# rplD Large ribosomal subunit protein uL4, Francisella tularensis [A0Q4I4]

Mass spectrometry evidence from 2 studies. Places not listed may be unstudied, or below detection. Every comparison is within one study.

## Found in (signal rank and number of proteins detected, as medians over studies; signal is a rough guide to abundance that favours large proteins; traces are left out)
cultured cells; #55 of 1300 (1 study)

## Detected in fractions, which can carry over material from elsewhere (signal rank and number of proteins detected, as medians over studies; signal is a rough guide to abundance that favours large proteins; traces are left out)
cultured cells, membranes; #100 of 1100 (1 study)

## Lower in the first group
membrane-enriched fraction of Francisella tularensis subsp. novicida U112 cultures; lpxD1 null mutant vs wild type, both at 18 °C: 1.5-fold (n=3)
membrane-enriched fraction of Francisella tularensis subsp. novicida U112 cultures; lpxD1 null mutant vs wild type, both at 21 °C: 1.9-fold (n=3)